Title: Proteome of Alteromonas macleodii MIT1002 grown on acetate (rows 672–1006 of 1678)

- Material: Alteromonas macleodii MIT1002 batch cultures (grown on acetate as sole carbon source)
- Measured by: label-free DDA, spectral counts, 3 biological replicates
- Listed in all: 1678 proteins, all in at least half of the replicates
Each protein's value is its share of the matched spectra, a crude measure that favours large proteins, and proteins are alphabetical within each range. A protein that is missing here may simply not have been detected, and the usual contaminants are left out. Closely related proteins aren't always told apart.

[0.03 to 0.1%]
- VTP50041.1, Phosphopantothenate-cysteine ligase /Phosphopantothenoylcysteine decarboxylase
- VTP50099.1, metal dependent phosphohydrolase
- VTP50218.1, microcin-processing peptidase 2. Unknown type peptidase. MEROPS family U62
- VTP50226.1, glycogen synthase (ADP-glucose)
- VTP50411.1, Multidrug efflux pump subunit AcrB
- VTP50471.1, protein translocase subunit secB
- VTP50473.1, Rhodanese-related sulfurtransferase
- VTP50644.1, uroporphyrinogen-III C-methyltransferase /precorrin-2 dehydrogenase
- VTP50800.1, magnesium transporter
- VTP50807.1, lipopolysaccharide export system protein LptA
- VTP50818.1, UDP-N-acetylglucosamine 1-carboxyvinyltransferase
- VTP50821.1, hypothetical protein MIT1002_00843
- VTP50881.1, urocanate hydratase
- VTP50896.1, HlyD family secretion protein
- VTP50944.1, cytochrome c-type biogenesis protein CcmI
- VTP50948.1, POT family
- VTP50989.1, 3-hydroxyacyl-[acyl-carrier-protein] dehydratase
- VTP51108.1, cationic peptide transport system ATP-binding protein
- VTP51119.1, fumarylacetoacetate (FAA) hydrolase
- VTP51201.1
- VTP51245.1, Oxygen tolerance
- VTP51300.1, Enoyl-CoA hydratase/carnithine racemase
- VTP51354.1, tol-pal system protein YbgF
- VTP51508.1, anthranilate synthase
- VTP51560.1, molecular chaperone GrpE
- VTP51598.1, Imidazolonepropionase
- VTP51640.1, hypothetical protein MIT1002_01504
- VTP51666.1, 2-dehydro-3-deoxyphosphooctonate aldolase (KDO 8-P synthase)
- VTP51837.1, bacterial translation initiation factor 3 (bIF-3)
- VTP51979.1, hypothetical protein MIT1002_01675
- VTP52018.1, lipoprotein-releasing system ATP-binding protein
- VTP52314.1, D-transpeptidase
- VTP52346.1, phosphoglucosamine mutase
- VTP52352.1, diguanylate cyclase/phosphodiesterase
- VTP52572.1, hypothetical protein MIT1002_01981
- VTP53043.1, LuxR family
- VTP53361.1, hypothetical protein MIT1002_02384
- VTP53707.1, choline dehydrogenase
- VTP53833.1, histidinol dehydrogenase
- VTP54080.1
- VTP54121.1, 23S rRNA m(2)A-2503 methyltransferase
- VTP54159.1, protein translocase subunit secF
- VTP54209.1, UDP-glucuronate 4-epimerase
- VTP54277.1, exosortase A
- VTP54328.1, Pectinacetylesterase
- VTP54354.1, Heat shock protein HslJ
- VTP54426.1, Ca-activated chloride channel family protein
- VTP54505.1, 2-octaprenyl-6-methoxyphenol hydroxylase
- VTP54620.1, Lysophospholipase
- VTP54628.1, diguanylate cyclase (GGDEF) domain-containing protein
- VTP54647.1, glutathione synthase
- VTP54768.1, Glycosyltransferase involved in cell wall bisynthesis
- VTP54772.1, Osmotically-inducible protein OsmY
- VTP54855.1, class II
- VTP54905.1, SPFH domain / Band 7 family protein
- VTP55197.1, Thioredoxin-like
- VTP55329.1, hypothetical protein MIT1002_03412
- VTP55517.1, CBS domain-containing protein
- VTP55672.1, protein translocase subunit secY/sec61 alpha
- VTP55676.1, LSU ribosomal protein L30P
- VTP56006.1, dihydroorotase
- VTP56072.1, ferrochelatase
- VTP56098.1, uroporphyrinogen decarboxylase
- VTP56274.1, Polyisoprenoid-binding protein YceI
- VTP56326.1, TonB-dependent receptor
- VTP56390.1, biotin carboxyl carrier protein
- VTP56414.1, amidase
- VTP56532.1, Papain family cysteine protease
- VTP56542.1, Zinc carboxypeptidase
- VTP56646.1
- VTP56648.1, TIGR00255 family protein
- VTP58041.1, chromosome partitioning protein

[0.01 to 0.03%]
- VTP50002.1, hypothetical protein MIT1002_00005
- VTP50012.1, Enhancing lycopene biosynthesis protein 2
- VTP50014.1, trk system potassium uptake protein TrkA
- VTP50018.1, LysM domain-containing protein
- VTP50023.1, coproporphyrinogen oxidase
- VTP50027.1, Carbonic anhydrase or acetyltransferase
- VTP50054.1, hypothetical protein MIT1002_00061
- VTP50055.1, diguanylate cyclase/phosphodiesterase
- VTP50082.1, putative membrane protein
- VTP50094.1, diguanylate cyclase (GGDEF) domain-containing protein
- VTP50097.1, guanylate kinase
- VTP50105.1, hypothetical protein MIT1002_00114
- VTP50106.1, iron(III) transport system substrate-binding protein
- VTP50108.1, iron(III) transport system ATP-binding protein
- VTP50138.1, glutathione S-transferase
- VTP50141.1, magnesium transporter
- VTP50145.1, serine O-acetyltransferase
- VTP50151.1, diaminopimelate decarboxylase
- VTP50158.1, 4-hydroxy-3-polyprenylbenzoate decarboxylase
- VTP50189.1, glycerol kinase
- VTP50198.1, MSHA biogenesis protein MshL
- VTP50212.1, rod shape-determining protein MreC
- VTP50227.1, 16S rRNA m(2)G 1207 methyltransferase
- VTP50256.1, hypothetical protein MIT1002_00266
- VTP50302.1, cobalt-zinc-cadmium resistance protein CzcA
- VTP50337.1, 2-haloacid dehalogenase
- VTP50360.1, protein of unknown function (DUF1080)
- VTP50377.1, LSU ribosomal protein L29P
- VTP50382.1, hypothetical protein MIT1002_00397
- VTP50385.1, methyl-accepting chemotaxis sensory transducer with Cache sensor
- VTP50408.1, aspartate carbamoyltransferase
- VTP50419.1, protein of unknown function (DUF1338)
- VTP50425.1, tryptophanyl-tRNA synthetase
- VTP50432.1, 3-dehydroquinate synthase
- VTP50456.1, N-acetyl-gamma-glutamyl-phosphate reductase
- VTP50474.1, Septal ring factor EnvC
- VTP50489.1, sec-independent protein translocase protein TatA
- VTP50497.1, Ppx/GppA phosphatase
- VTP50504.1, 5-(carboxyamino)imidazole ribonucleotide mutase
- VTP50509.1, Dipeptidyl aminopeptidase/acylaminoacyl peptidase
- VTP50531.1, hypothetical protein MIT1002_00549
- VTP50561.1, GTP-binding protein
- VTP50569.1, type I restriction enzyme M protein
- VTP50574.1, hypothetical protein MIT1002_00595
- VTP50624.1, hypothetical protein MIT1002_00645
- VTP50629.1, phosphatidylglycerol:prolipoprotein diacylglycerol transferase
- VTP50630.1, thymidylate synthase
- VTP50638.1, ATP-dependent helicase HepA
- VTP50657.1, hypothetical protein MIT1002_00678
- VTP50661.1, translation elongation factor P (EF-P)
- VTP50667.1, peptidyl-prolyl cis-trans isomerase A (cyclophilin A)/peptidyl-prolyl cis-trans isomerase B (cyclophilin B)
- VTP50697.1, cytochrome c oxidase accessory protein FixG
- VTP50700.1, Acyl-CoA dehydrogenase
- VTP50722.1, histidine triad (HIT) family protein
- VTP50724.1, HD-like signal output (HDOD) domain
- VTP50727.1, recombination associated protein RdgC
- VTP50730.1, PAS/PAC sensor signal transduction histidine kinase
- VTP50760.1, 4-hydroxythreonine-4-phosphate dehydrogenase
- VTP50763.1, DnaJ like chaperone protein
- VTP50769.1, pyridoxine 5'-phosphate synthase
- VTP50813.1, phospholipid/cholesterol/gamma-HCH transport system permease protein
- VTP50815.1, phospholipid transport system substrate-binding protein
- VTP50816.1, phospholipid transport system transporter-binding protein
- VTP50822.1, cell division protein ZapE
- VTP50847.1, Dipeptidyl aminopeptidase/acylaminoacyl peptidase
- VTP50853.1, PhoT family
- VTP50884.1, MipA/OmpV family
- VTP50919.1, type II secretion system protein A
- VTP50941.1, cytochrome c-type biogenesis protein CcmF
- VTP50942.1, cytochrome c biogenesis protein CcmG
- VTP50949.1, capsular polysaccharide transport system permease protein
- VTP50961.1, Protein of unknown function (DUF3192)
- VTP50962.1, hypothetical protein MIT1002_00986
- VTP50986.1, site-2 protease. Metallo peptidase. MEROPS family M50B
- VTP50988.1, periplasmic chaperone for outer membrane proteins Skp
- VTP50990.1, acyl-[acyl-carrier-protein]--UDP-N-acetylglucosamine O-acyltransferase
- VTP51007.1, hypothetical protein MIT1002_01033
- VTP51059.1, flagellar M-ring protein FliF
- VTP51095.1, carbonic anhydrase
- VTP51096.1, SulP family
- VTP51107.1, beta subunit
- VTP51116.1, phage shock protein C (PspC) family protein
- VTP51125.1, TonB-dependent Receptor Plug Domain
- VTP51129.1, hypothetical protein MIT1002_01159
- VTP51140.1, Acyl-CoA hydrolase
- VTP51197.1, chorismate synthase
- VTP51217.1, M28 family
- VTP51222.1, electron transport complex protein RnfC
- VTP51242.1, Protein of unknown function (DUF3379)
- VTP51250.1, MoxR-like ATPase
- VTP51272.1, hypothetical protein MIT1002_01299
- VTP51274.1, hypothetical protein MIT1002_01300
- VTP51280.1, hydrophobe/amphiphile efflux-1 (HAE1) family protein
- VTP51306.1, chorismate mutase
- VTP51322.1, NtrC family
- VTP51348.1, Cell division and transport-associated protein TolA
- VTP51356.1, quinolinate synthetase
- VTP51378.1, hypothetical protein MIT1002_01356
- VTP51384.1, Multidrug efflux pump subunit AcrB
- VTP51386.1, MFP subunit
- VTP51432.1, alpha-aspartyl dipeptidase. Serine peptidase. MEROPS family S51
- VTP51480.1, putative ABC transport system permease protein
- VTP51500.1, beta chain
- VTP51518.1, ribosomal large subunit pseudouridine synthase B
- VTP51530.1, thiopurine S-methyltransferase
- VTP51532.1, Beta-barrel assembly machine subunit BamE
- VTP51566.1, Cytochrome c556
- VTP51584.1, transcription elongation factor GreA
- VTP51596.1, phosphotransacetylase
- VTP51600.1, apolipoprotein N-acyltransferase
- VTP51602.1, magnesium and cobalt transporter
- VTP51646.1, uncharacterized zinc-type alcohol dehydrogenase-like protein
- VTP51851.1, polysaccharide export outer membrane protein
- VTP51873.1, Glycosyltransferase involved in cell wall bisynthesis
- VTP51896.1, Peptidoglycan/LPS O-acetylase OafA/YrhL
- VTP51952.1, Polyketide cyclase / dehydrase and lipid transport
- VTP52014.1, TIGR03503 family protein
- VTP52088.1, 3-oxoacyl-[acyl-carrier-protein] reductase
- VTP52090.1, acyl carrier protein
- VTP52138.1, LysR family
- VTP52236.1, Outer membrane receptor proteins
- VTP52302.1, lipoic acid synthetase
- VTP52324.1, LPS-assembly lipoprotein
- VTP52382.1, Mechanosensitive ion channel
- VTP52404.1, hypothetical protein MIT1002_01897
- VTP52554.1, YbgI/SA1388 family
- VTP52562.1, 3-hydroxyisobutyrate dehydrogenase
- VTP52568.1, Enoyl-CoA hydratase/isomerase
- VTP52578.1, 6-pyruvoyl tetrahydropterin synthase
- VTP52606.1, hypothetical protein MIT1002_01998
- VTP52612.1, 3-oxoacid CoA-transferase subunit A
- VTP52616.1, hypothetical protein MIT1002_02003
- VTP52650.1, hypothetical protein MIT1002_02021
- VTP52656.1, ProP effector
- VTP52672.1, Photosynthesis system II assembly factor YCF48
- VTP52716.1, cobalt-zinc-cadmium resistance protein CzcA
- VTP52804.1, acetaldehyde dehydrogenase
- VTP52806.1, 4-hydroxy-2-oxovalerate aldolase
- VTP52808.1, 4-oxalocrotonate decarboxylase
- VTP52856.1, Glutamate synthase domain-containing protein 2
- VTP52930.1, modulator of FtsH protease
- VTP52954.1, outer membrane lipoprotein carrier protein
- VTP53016.1, putative permease
- VTP53028.1, hypothetical protein MIT1002_02216
- VTP53034.1, phosphoribosylformylglycinamidine cyclo-ligase
- VTP53053.1, glucosyl-3-phosphoglycerate synthase
- VTP53071.1, hypothetical protein MIT1002_02238
- VTP53181.1, Fur family
- VTP53183.1, D-alanine transaminase
- VTP53193.1, putative redox protein
- VTP53209.1
- VTP53317.1
- VTP53321.1, PAS domain S-box-containing protein/diguanylate cyclase (GGDEF) domain-containing protein
- VTP53329.1, LysR family
- VTP53339.1, Rhodanese-related sulfurtransferase
- VTP53377.1, AGCS family
- VTP53393.1, 4-alpha-glucanotransferase
- VTP53397.1, glucose-6-phosphate 1-epimerase
- VTP53399.1, 2-keto-3-deoxy-phosphogluconate aldolase
- VTP53405.1, 6-phosphogluconolactonase
- VTP53409.1, RpiR family
- VTP53455.1, glucuronate isomerase
- VTP53502.1, Methyl-accepting chemotaxis protein
- VTP53568.1, dCTP deaminase
- VTP53590.1, cysteinyl-tRNA synthetase
- VTP53626.1, Carboxypeptidase C (cathepsin A)
- VTP53639.1, pilus assembly protein FimV
- VTP53659.1, TolB amino-terminal domain-containing protein
- VTP53661.1, hypothetical protein MIT1002_02546
- VTP53711.1, Diacylglycerol O-acyltransferase
- VTP53723.1, Poly(hydroxyalcanoate) granule associated protein (phasin)
- VTP53727.1, GntR family
- VTP53835.1, histidinol phosphate aminotransferase apoenzyme
- VTP53841.1, 1-(5-phosphoribosyl)-5-[(5-phosphoribosylamino)methylidenea mino] imidazole-4-carboxamide isomerase
- VTP53867.1, hypothetical protein MIT1002_02650
- VTP53873.1, hypothetical protein MIT1002_02653
- VTP53927.1, Short-chain dehydrogenase
- VTP53986.1, GTP-binding protein LepA
- VTP53990.1
- VTP53994.1, RNA polymerase
- VTP54006.1, FKBP-type peptidyl-prolyl cis-trans isomerase SlyD
- VTP54008.1, nitrogen regulatory protein P-II family
- VTP54074.1, ATP-dependent Clp protease ATP-binding subunit ClpX
- VTP54114.1, histidyl-tRNA synthetase
- VTP54135.1, Iron-regulated ABC transporter permease protein SufD
- VTP54149.1, serine O-acetyltransferase
- VTP54175.1, voltage-gated potassium channel
- VTP54181.1, UPF0441/DUF1190 family
- VTP54217.1, FAD binding domain-containing protein
- VTP54251.1, Sulfotransferase family protein
- VTP54253.1, succinoglycan biosynthesis protein ExoV
- VTP54255.1, hypothetical protein MIT1002_02858
- VTP54287.1, exopolysaccharide/PEP-CTERM locus tyrosine autokinase
- VTP54308.1, Outer membrane protein beta-barrel domain-containing protein
- VTP54396.1, protein of unknown function (DUF748)
- VTP54414.1, peptide/nickel transport system ATP-binding protein
- VTP54466.1, Signal transduction histidine kinase
- VTP54480.1, hypothetical protein MIT1002_02970
- VTP54503.1, 2-octaprenyl-6-methoxyphenol hydroxylase /2-octaprenyl-3-methyl-6-methoxy-1
- VTP54507.1, Xaa-Pro aminopeptidase
- VTP54567.1, aspartoacylase
- VTP54579.1, cell division protein FtsA
- VTP54583.1, D-alanine--D-alanine ligase
- VTP54645.1, 16S rRNA m(3)U-1498 methyltransferase
- VTP54661.1, pyrroline-5-carboxylate reductase
- VTP54714.1, S-(hydroxymethyl)glutathione dehydrogenase / alcohol dehydrogenase
- VTP54734.1, Ribose 5-phosphate isomerase RpiB
- VTP54758.1, Glycosyltransferase involved in cell wall bisynthesis
- VTP54770.1, phosphoheptose isomerase
- VTP54790.1, 2-methylcitrate synthase
- VTP54807.1, adenosylhomocysteine nucleosidase
- VTP54851.1, septum site-determining protein MinD
- VTP54897.1, 1-acyl-sn-glycerol-3-phosphate acyltransferase
- VTP54919.1, lipopolysaccharide export system permease protein
- VTP55074.1, alcohol dehydrogenase (cytochrome c)
- VTP55267.1, outer membrane protein
- VTP55293.1, type I restriction enzyme M protein
- VTP55349.1, miniconductance mechanosensitive channel
- VTP55475.1, Na+-transporting NADH:ubiquinone oxidoreductase subunit D
- VTP55485.1, FKBP-type peptidyl-prolyl cis-trans isomerase FklB
- VTP55497.1, NMT1/THI5 like
- VTP55523.1, Na+/proline symporter
- VTP55525.1, Mechanosensitive ion channel
- VTP55527.1, SSU ribosomal protein S6P modification protein
- VTP55544.1, Predicted oxidoreductase
- VTP55554.1
- VTP55618.1, hypothetical protein MIT1002_03563
- VTP55702.1
- VTP55712.1, hypothetical protein MIT1002_03611
- VTP55720.1, 4-hydroxy-3-polyprenylbenzoate decarboxylase
- VTP55722.1, aquacobalamin reductase / NAD(P)H-flavin reductase
- VTP55744.1, cold-shock DNA-binding protein family
- VTP55748.1, ubiquinone biosynthesis protein UbiJ
- VTP55764.1, NADPH-glutathione reductase
- VTP55849.1
- VTP55853.1, Protein of unknown function (DUF2959)
- VTP55871.1, cell division ATP-binding protein FtsE
- VTP55889.1, TraR/DksA family
- VTP55893.1, poly(A) polymerase
- VTP55897.1, ketopantoate hydroxymethyltransferase
- VTP55909.1, ABC-2 type transport system ATP-binding protein
- VTP55921.1, Hemolysin
- VTP55931.1, Hypothetical protein MIT1002_03711
- VTP55948.1, outer membrane transport energization protein ExbB
- VTP55962.1, hypothetical protein MIT1002_03727
- VTP55992.1, ATP-binding cassette
- VTP56112.1, primary replicative DNA helicase
- VTP56236.1, outer membrane lipoprotein-sorting protein
- VTP56262.1, Pimeloyl-ACP methyl ester carboxylesterase
- VTP56278.1, Outer membrane receptor proteins
- VTP56282.1, adenosylhomocysteine nucleosidase
- VTP56426.1, Predicted methyltransferase
- VTP56436.1, phosphoribulokinase
- VTP56478.1, type II secretion system protein N (GspN)
- VTP56504.1, hypothetical protein MIT1002_03999
- VTP56554.1, Polysaccharide deacetylase
- VTP56601.1, autotransporter secretion outer membrane protein TamA
- VTP56613.1, glycerate dehydrogenase
- VTP56746.1, ParB family
- VTP58042.1, ParB family
- VTP58067.1, hypothetical protein MIT1002_04160
- VTP58122.1, EAL domain
- VTP58133.1, hypothetical protein MIT1002_04226